Title: Plasmodium falciparum Translocation protein SEC62 (PF3D7_1438100)

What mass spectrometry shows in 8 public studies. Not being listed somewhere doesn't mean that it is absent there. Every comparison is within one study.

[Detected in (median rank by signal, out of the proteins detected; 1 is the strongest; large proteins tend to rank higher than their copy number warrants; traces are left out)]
• gametocytes [no. 280 of 4300 (1 study)]
• cultured cells (Plasmodium falciparum with Homo sapiens) [no. 340 of 2500 (1 study)]
• asexual blood stage (Plasmodium falciparum with Homo sapiens) [no. 590 of 5900 (1 study)]
• cultured cells [no. 550 of 3800 (2 studies, 450 to 660)]
• stage V gametocytes [no. 550 of 2300 (1 study)]

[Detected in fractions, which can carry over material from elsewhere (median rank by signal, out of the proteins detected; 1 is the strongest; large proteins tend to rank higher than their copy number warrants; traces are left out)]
• gametocytes, 45-60% sucrose fraction [no. 160 of 1700 (1 study)]
• gametocytes, 35-45% sucrose fraction [no. 160 of 1700 (1 study)]
• gametocytes, 25-35% sucrose fraction [no. 290 of 1600 (1 study)]

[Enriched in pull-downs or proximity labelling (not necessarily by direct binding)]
• rapalog-induced miniTurbo recruitment to PfVAP vs no rapalog [streptavidin pull-downs from Plasmodium falciparum 3D7 blood-stage parasites expressing 2xFKBP-PfVAP and FRB-miniTurbo]: 2.1-fold (n=3)
• probe 1591 pull-down vs DMSO control [probe pull-downs from saponin-freed Plasmodium falciparum 3D7 blood-stage parasites]: quantified only in probe 1591 (n=3)